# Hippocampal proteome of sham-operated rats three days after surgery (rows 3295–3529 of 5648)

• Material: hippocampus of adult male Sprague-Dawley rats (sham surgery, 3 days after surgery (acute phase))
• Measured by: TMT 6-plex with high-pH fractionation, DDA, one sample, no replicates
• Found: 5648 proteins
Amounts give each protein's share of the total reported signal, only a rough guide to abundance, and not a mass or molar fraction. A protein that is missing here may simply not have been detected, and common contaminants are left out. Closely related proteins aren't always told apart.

| Gene name | Protein id | Name | Share (ppm) |
| --- | --- | --- | --- |
| Caskin2 | D4A9T0 | Caskin-2 | 48 |
| Cryzl1 | Q5XI39 | Crystallin zeta like 1 | 48 |
| Slc39a10 | D4A517 | Solute carrier family 39 member 10 | 48 |
| Lpcat4 | D3ZR52 | Lysophosphatidylcholine acyltransferase 4 | 48 |
| Pdgfrb | Q05030 | Platelet-derived growth factor receptor beta | 48 |
| C9orf72 | Q66HC3 | Guanine nucleotide exchange factor C9orf72 homolog | 48 |
| Armh3 | D3ZZE3 | Armadillo-like helical domain containing 3 | 48 |
| Lamb1 | D3ZQN7 | Laminin subunit beta-1 | 48 |
| Gopc | B4F775 | Golgi-associated PDZ and coiled-coil motif-containing protein | 48 |
| Commd7 | Q499V0 | COMM domain containing 7 | 48 |
| Abcc4 | F1M3J4 | ATP-binding cassette subfamily C member 4 | 48 |
| Tax1bp1 | Q66HA4 | Tax1-binding protein 1 homolog | 48 |
| Idi1 | O35760 | Isopentenyl-diphosphate Delta-isomerase 1 | 48 |
| Dhrs1 | Q6AXY8 | Dehydrogenase/reductase SDR family member 1 | 48 |
| Steap3 | Q5RKL5 | Metalloreductase STEAP3 | 48 |
| Bmp2k | F1M7M4 | BMP-2 inducible kinase | 48 |
| Stk4 | D4A648 | Serine/threonine-protein kinase 4 | 48 |
| Dap3 | Q5U2T0 | Small ribosomal subunit protein mS29 | 48 |
| Gprc5b | D4A3F5 | G protein-coupled receptor, class C, group 5, member B | 48 |
| Spcs3 | Q568Z4 | Signal peptidase complex subunit 3 | 48 |
| A1m | Q63041 | Alpha-1-macroglobulin | 48 |
| Fnta | Q04631 | Protein farnesyltransferase/geranylgeranyltransferase type-1 subunit alpha | 48 |
| Npdc1 | Q6AY81 | Neural proliferation, differentiation and control, 1 | 48 |
| Homer2 | O88801 | Homer protein homolog 2 | 48 |
| Ndufaf4 | Q9NQR8 | NADH dehydrogenase [ubiquinone] 1 alpha subcomplex assembly factor 4 | 47 |
| Fmn2 | A0A0G2JZ27 | Formin 2 | 47 |
| Emc10 | Q6AYH6 | ER membrane protein complex subunit 10 | 47 |
| Plbd2 | Q4QQW8 | Putative phospholipase B-like 2 | 47 |
| Sdf4 | Q91ZS3 | 45 kDa calcium-binding protein | 47 |
| Tram1 | Q5XI41 | Translocating chain-associated membrane protein 1 | 47 |
| Hcn2 | Q9JKA9 | Potassium/sodium hyperpolarization-activated cyclic nucleotide-gated channel 2 | 47 |
| Tsr2 | B0BN59 | Pre-rRNA-processing protein TSR2 homolog | 47 |
| Eif3k | A0A0G2JU77 | Eukaryotic translation initiation factor 3 subunit K | 47 |
| Igbp1 | O08836 | Immunoglobulin-binding protein 1 | 47 |
| Nufip2 | D3ZC82 | Nuclear FMR1 interacting protein 2 | 47 |
| Hdac11 | B2GUW3 | Histone deacetylase 11 | 47 |
| Ccdc136 | D4AAR7 | Coiled-coil domain containing 136 | 47 |
| Alyref | D3ZXH7 | Aly/REF export factor | 47 |
| Oxnad1 | A0A0G2K466 | Oxidoreductase NAD-binding domain-containing protein 1 | 47 |
| Ttr | P02767 | Transthyretin | 47 |
| Rell2 | Q5FVJ4 | RELT-like protein 2 | 47 |
| Gtpbp1 | D2XV59 | GTP-binding protein 1 | 47 |
| Lsm8 | B2RZB6 |  | 47 |
| Slc24a3 | Q9EPQ0 | Sodium/potassium/calcium exchanger 3 | 47 |
| Smyd5 | D3ZII8 | Protein-lysine N-trimethyltransferase SMYD5 | 47 |
| AABR07021955.1 | A0A0G2JU83 | Delta(14)-sterol reductase LBR | 47 |
| Ctsz | Q9R1T3 | Cathepsin Z | 47 |
| Hebp2 | D3ZHC4 | Heme-binding protein 2 | 47 |
| Ptk7 | D3ZHG3 |  | 46 |
| Klhl26 | D3ZH92 | Kelch-like family member 26 | 46 |
| Wbscr17 | Q5CD99 | Polypeptide N-acetylgalactosaminyltransferase | 46 |
| Snrpa | Q5U214 | U1 small nuclear ribonucleoprotein A | 46 |
| Eif2ak2 | Q63184 | Interferon-induced, double-stranded RNA-activated protein kinase | 46 |
| Grk6 | P97711 | G protein-coupled receptor kinase 6 | 46 |
| Man2a2 | D4A4J3 | Alpha-mannosidase | 46 |
| Cryl1 | Q811X6 | Lambda-crystallin homolog | 46 |
| Eri3 | M0R8C5 | ERI1 exoribonuclease family member 3 | 46 |
| Hid1 | D4A0C3 | HID1 domain containing | 46 |
| Mast3 | D3ZL30 | non-specific serine/threonine protein kinase | 46 |
| C1qbp | O35796 | Complement component 1 Q subcomponent-binding protein, mitochondrial | 46 |
| Cops8 | Q6P4Z9 | COP9 signalosome complex subunit 8 | 46 |
| Psmf1 | Q5XIU5 | Proteasome inhibitor PI31 subunit | 46 |
| Afmid | M0RC77 | Kynurenine formamidase | 46 |
| Wdr81 | D4A929 | WD repeat-containing protein 81 | 46 |
| Cab39l | Q5XIJ7 | Calcium binding protein 39-like | 46 |
| Dhodh | Q63707 | Dihydroorotate dehydrogenase (quinone), mitochondrial | 46 |
| Abhd1 | Q5RK23 | Protein ABHD1 | 46 |
| Serpina3l | P05544 | Serine protease inhibitor A3L | 46 |
| Ntng2 | A0A0G2K5J5 | Netrin-G2 | 46 |
| Nova1 | Q80WA4 | RNA-binding protein Nova-1 | 46 |
| Vps41 | D3ZVH6 | Vacuolar protein sorting-associated protein 41 homolog | 46 |
| Sigmar1 | Q9R0C9 | Sigma non-opioid intracellular receptor 1 | 46 |
| Anapc1 | F1M801 | Anaphase promoting complex subunit 1 | 46 |
| Akt3 | Q63484 | RAC-gamma serine/threonine-protein kinase | 46 |
| Rnf123 | D3ZXK7 | E3 ubiquitin-protein ligase RNF123 | 46 |
| Fundc2 | D3ZAQ0 | FUN14 domain-containing protein 2 | 46 |
| Map3k20 | D4AE17 | Mitogen-activated protein kinase kinase kinase 20 | 46 |
| Coa7 | D4AC65 | Cytochrome c oxidase assembly factor 7 | 46 |
| Armc8 | F1M943 | Armadillo repeat-containing protein 8 | 46 |
| Rab15 | P35289 | Ras-related protein Rab-15 | 46 |
| Galnt16 | F1LQN1 | Polypeptide N-acetylgalactosaminyltransferase | 46 |
| Pgm2 | F7FLB2 | Phosphoglucomutase 2 | 46 |
| Ankrd29 | F1M3B1 | Ankyrin repeat domain 29 | 46 |
| Uba3 | Q99MI7 | NEDD8-activating enzyme E1 catalytic subunit | 46 |
| Tsc1 | Q9Z136 | Hamartin | 45 |
| Faf1 | Q924K2 | FAS-associated factor 1 | 45 |
| Gabra3 | P20236 | Gamma-aminobutyric acid receptor subunit alpha-3 | 45 |
| Tmed7 | D3ZTX0 | Transmembrane emp24 domain-containing protein 7 | 45 |
| Pde10a | Q9QYJ6 | cAMP and cAMP-inhibited cGMP 3',5'-cyclic phosphodiesterase 10A | 45 |
| Golga7b | F1M362 | Golgin A7 family, member B | 45 |
| Sltm | A0A0G2K904 | SAFB-like transcription modulator | 45 |
| Sntb2 | D3ZMX6 | Beta-2-syntrophin | 45 |
| Rmnd1 | E9PU34 | Required for meiotic nuclear division 1 homolog | 45 |
| Dhx29 | D3ZHW0 | ATP-dependent RNA helicase DHX29 | 45 |
| Isoc2 | Q5U3Z3 | Isochorismatase domain-containing protein 2 | 45 |
| Itgb2 | B2RYB8 | Integrin beta | 45 |
| Hdgf | Q8VHK7 | Hepatoma-derived growth factor | 45 |
| Itih2 | D3ZFH5 | Inter-alpha-trypsin inhibitor heavy chain 2 | 45 |
| Acp2 | P20611 | Lysosomal acid phosphatase | 45 |
| Cdk18 | O35832 | Cyclin-dependent kinase 18 | 45 |
| Bri3bp | Q5U3Z5 | Bri3 binding protein | 45 |
| Plcb3 | Q99JE6 | 1-phosphatidylinositol 4,5-bisphosphate phosphodiesterase beta-3 | 45 |
| Atg3 | Q6AZ50 | Ubiquitin-like-conjugating enzyme ATG3 | 45 |
| Cdk17 | O35831 | Cyclin-dependent kinase 17 | 45 |
| Trappc14 | A0A0G2KAX2 | Trafficking protein particle complex subunit 14 | 45 |
| Chmp1a | D4AE79 | Charged multivesicular body protein 1A | 45 |
| Tns3 | C5NTX8 | Tensin3 | 45 |
| Gorasp2 | Q9R064 | Golgi reassembly-stacking protein 2 | 45 |
| Osbpl9 | F1LRE5 | Oxysterol-binding protein | 45 |
| Bphl | Q3B8N9 | Biphenyl hydrolase-like (Serine hydrolase) | 45 |
| Acadsb | P70584 | Short/branched chain specific acyl-CoA dehydrogenase, mitochondrial | 45 |
| Vwa5a | Q75WE7 | von Willebrand factor A domain-containing protein 5A | 44 |
| Poglut1 | G3V9D0 | Protein O-glucosyltransferase 1 | 44 |
| Eif2a | D3ZUV3 | Eukaryotic translation initiation factor 2A | 44 |
| Ddx21 | Q3B8Q1 | Nucleolar RNA helicase 2 | 44 |
| Lclat1 | D3ZFF4 | Lysocardiolipin acyltransferase 1 | 44 |
| C1ql3 | D4A3T5 | Adiponectin j | 44 |
| Wwp1 | Q4V8H7 | E3 ubiquitin-protein ligase | 44 |
| Bace1 | P56819 | Beta-secretase 1 | 44 |
| Zfp638 | D4A0U3 | Zinc finger protein 638 | 44 |
| Rnasel | Q80WM6 | 2',5'-oligoisoadenylate synthetase-dependent ribonuclease L | 44 |
| Rdh13 | D3ZFR9 | NADP-retinol dehydrogenase | 44 |
| Cux1 | P53565 | Homeobox protein cut-like 1 | 44 |
| Frmd4a | A0A0G2K2R0 | FERM domain containing 4A | 44 |
| Arl6ip5 | Q9ES40 | PRA1 family protein 3 | 44 |
| Mlst8 | Q9Z2K5 | Target of rapamycin complex subunit LST8 | 44 |
| Xpot | D3ZZ62 |  | 44 |
| Nacad | F1M6E5 | NAC alpha domain containing | 44 |
| Slc25a29 | Q5HZE0 | Mitochondrial basic amino acids transporter | 44 |
| Snrnp40 | D4A944 | U5 small nuclear ribonucleoprotein 40 kDa protein | 44 |
| Chn1 | P30337 | N-chimaerin | 44 |
| Aadat | Q64602 | Kynurenine/alpha-aminoadipate aminotransferase, mitochondrial | 44 |
| Papss1 | F1LX70 | 3'-phosphoadenosine 5'-phosphosulfate synthase 1 | 44 |
| Rnf170 | M0R436 |  | 44 |
| Pcbd2 | M0RCX0 | Thioredoxin domain containing 15 | 44 |
| Cav1 | P41350 | Caveolin-1 | 44 |
| Rufy2 | D3ZSW9 | RUN and FYVE domain containing 2 | 44 |
| Ascc3 | F1LPQ2 | Activating signal cointegrator 1 complex subunit 3 | 43 |
| Spock2 | A0A0G2K946 | SPARC/osteonectin, cwcv and kazal like domains proteoglycan 2 | 43 |
| Stx16 | A0A0G2K528 | Syntaxin 16 | 43 |
| Tmed9 | Q5I0E7 | Transmembrane emp24 domain-containing protein 9 | 43 |
| Zfp207 | Q498C9 | RCG33491, isoform CRA_b | 43 |
| Dars2 | Q3KRD0 | Aspartate--tRNA ligase, mitochondrial | 43 |
| Lgals1 | P11762 | Galectin-1 | 43 |
| Dnajb12 | Q5FVC4 | DnaJ (Hsp40) homolog, subfamily B, member 12 | 43 |
| Wdr82 | M0R565 | WD repeat-containing protein 82 | 43 |
| Pikfyve | D3ZYT8 | 1-phosphatidylinositol 3-phosphate 5-kinase | 43 |
| Trmu | B1WC37 | Mitochondrial tRNA-specific 2-thiouridylase 1 | 43 |
| Mbnl2 | F2Z3T4 | Muscleblind-like protein 2 | 43 |
| Hmbs | P19356 | Porphobilinogen deaminase | 43 |
| Mrpl58 | D3ZDP2 | Mitochondrial ribosomal protein L58 | 43 |
| Arih1 | D3ZXL1 | E3 ubiquitin-protein ligase ARIH1 | 43 |
| Clec16a | A0A0G2KA14 | C-type lectin domain containing 16A | 43 |
| Lyrm9 | B2RZD7 | LYR motif-containing protein 9 | 43 |
| Ccdc90b | Q4V897 | Coiled-coil domain-containing protein 90B, mitochondrial | 43 |
| Snf8 | Q5RK19 | Vacuolar-sorting protein SNF8 | 43 |
| Sdf2 | D4A4H5 | Stromal cell derived factor 2 | 43 |
| Alad | P06214 | Delta-aminolevulinic acid dehydratase | 43 |
| Tmem126a | Q5HZA9 | Transmembrane protein 126A | 43 |
| Tmem181 | B4F7D5 | RGD1566403 protein | 43 |
| Irs2 | F1MAL5 | Insulin receptor substrate 2 | 43 |
| Cstf3 | A0JPN7 | Cleavage stimulation factor subunit 3 | 43 |
| Dnajc10 | Q498R3 | DnaJ homolog subfamily C member 10 | 42 |
| Ttc5 | Q5BK48 | Tetratricopeptide repeat protein 5 | 42 |
| Rbfox2 | A1A5R1 | RNA binding protein fox-1 homolog 2 | 42 |
| Hibadh | P29266 | 3-hydroxyisobutyrate dehydrogenase, mitochondrial | 42 |
| Tacc2 | X4YHC6 | Transforming acidic coiled-coil containing protein 2 variant 3 | 42 |
| Tmcc3 | A0A0G2K8Y7 | Transmembrane and coiled-coil domain family 3 | 42 |
| Cacnb2 | Q8VGC3 | Voltage-dependent L-type calcium channel subunit beta-2 | 42 |
| Tial1 | Q5BJN3 | Nucleolysin TIAR | 42 |
| Tnpo2 | D3ZER6 | Transportin 2 | 42 |
| Snx15 | Q4V896 | Sorting nexin-15 | 42 |
| Ctnnbl1 | Q4V8K2 | Beta-catenin-like protein 1 | 42 |
| Scamp2 | Q5U2U4 | Secretory carrier-associated membrane protein | 42 |
| Napepld | Q769K2 | N-acyl-phosphatidylethanolamine-hydrolyzing phospholipase D | 42 |
| St8sia3 | P97877 | GD3 alpha 2,8-sialyltransferase | 42 |
| Rrm1 | Q5U2Q5 | Ribonucleoside-diphosphate reductase | 42 |
| Arhgap12 | A0A0G2K1Z2 | Rho GTPase-activating protein 12 | 42 |
| Amer2 | A0A0G2JWK6 | APC membrane recruitment protein 2 | 42 |
| Larp7 | Q5XI01 | La-related protein 7 | 42 |
| Igtp | Q7TPJ1 | Ac2-233 | 42 |
| Hspb8 | Q9EPX0 | Heat shock protein beta-8 | 42 |
| Ube2i | P63281 | SUMO-conjugating enzyme UBC9 | 42 |
| Grb10 | P0CE43 | Growth factor receptor-bound protein 10 | 42 |
| Srgap1 | F1M287 | SLIT-ROBO Rho GTPase-activating protein 1 | 41 |
| Fbxl20 | Q9QZH7 | F-box/LRR-repeat protein 20 | 41 |
| Osbpl1a | Q8K4M9 | Oxysterol-binding protein-related protein 1 | 41 |
| Lyplal1 | D3ZFS7 | palmitoyl-protein hydrolase | 41 |
| Rgs6 | F1LS67 | Regulator of G-protein signaling 6 | 41 |
| Cmtm4 | D4A110 | CKLF-like MARVEL transmembrane domain containing 4 | 41 |
| Spr | P18297 | Sepiapterin reductase | 41 |
| Fam98a | Q5FWT1 | Protein FAM98A | 41 |
| Pkia | P63249 | cAMP-dependent protein kinase inhibitor alpha | 41 |
| Celf5 | D4A8V0 | CUGBP, Elav-like family member 5 | 41 |
| Unc5c | Q761X5 | Netrin receptor UNC5C | 41 |
| Tmcc1 | D3ZH14 | Transmembrane and coiled-coil domain family 1 | 41 |
| Cog2 | D3ZT01 | Conserved oligomeric Golgi complex subunit 2 | 41 |
| L2hgdh | D3ZVS2 | L-2-hydroxyglutarate dehydrogenase, mitochondrial | 41 |
| Wipf2 | D3ZUD3 | WAS/WASL interacting protein family, member 2 | 41 |
| Epdr1 | Q5XII0 | Mammalian ependymin-related protein 1 | 41 |
| Mecp2 | Q00566 | Methyl-CpG-binding protein 2 | 41 |
| Dmwd | F1M3D2 | DM1 locus, WD repeat containing | 41 |
| Endod1 | D3ZIP8 | Endonuclease domain containing 1 | 41 |
| H2az1 | P0C0S7 | Histone H2A.Z | 41 |
| Khdrbs2 | Q920F3 | KH domain-containing, RNA-binding, signal transduction-associated protein 2 | 41 |
| Rcc2 | F1LVV4 | Protein RCC2 | 41 |
| Cyth2 | P63035 | Cytohesin-2 | 41 |
| Mboat7 | B5DFK0 | Leukocyte receptor cluster member 4 | 41 |
| Metap1 | D3ZE72 | Methionine aminopeptidase 1 | 41 |
| Tm7sf2 | Q5BK21 |  | 41 |
| Rit2 | Q5BJQ5 | GTP-binding protein Rit2 | 41 |
| Esyt1 | Q9Z1X1 | Extended synaptotagmin-1 | 41 |
| Ptprj | E9PTB7 | Protein-tyrosine-phosphatase | 41 |
| Spryd4 | Q4FZT8 | SPRY domain-containing protein 4 | 41 |
| Tor1aip1 | Q5PQX1 | Torsin-1A-interacting protein 1 | 41 |
| Rbm12 | Q6XLI7 | RNA-binding protein 12 | 41 |
| Polb | P06766 | DNA polymerase beta | 41 |
| Fkbp9 | Q66H94 | Peptidyl-prolyl cis-trans isomerase FKBP9 | 41 |
| Clpp | M0RAD5 | ATP-dependent Clp protease proteolytic subunit | 41 |
| Slc25a19 | Q6AYL0 | Mitochondrial thiamine pyrophosphate carrier | 41 |
| Heatr5b | F1LST0 | HEAT repeat-containing protein 5B | 41 |
| Kif13b | Q70AM4 | Kinesin-like protein | 41 |
| Tubgcp3 | A0A0G2JUU7 | Tubulin gamma complex component 3 | 40 |
| Skic8 | Q4V7A0 | Superkiller complex protein 8 | 40 |
| Slc22a23 | Q9QZG1 | Solute carrier family 22 member 23 | 40 |
| Ctbp2 | Q9EQH5 | C-terminal-binding protein 2 | 40 |
| Slc7a11 | D4ADU2 |  | 40 |
| Cog5 | A0A0G2K9P5 | Conserved oligomeric Golgi complex subunit 5 | 40 |
| Otud7b | D3ZH40 |  | 40 |
| Pik3r1 | Q63787 | Phosphatidylinositol 3-kinase regulatory subunit alpha | 40 |
| Snrpb2 | B5DEQ4 | Small nuclear ribonucleoprotein polypeptide B2 | 40 |
| Sugp2 | D3ZJH2 | SURP and G patch domain containing 2 | 40 |
| Snapin | P60192 | SNARE-associated protein Snapin | 40 |
| Klc4 | Q5PQM2 | Kinesin light chain 4 | 40 |
| MKL1met | T2HTI9 | Megakaryoblastic leukemia 1 met | 40 |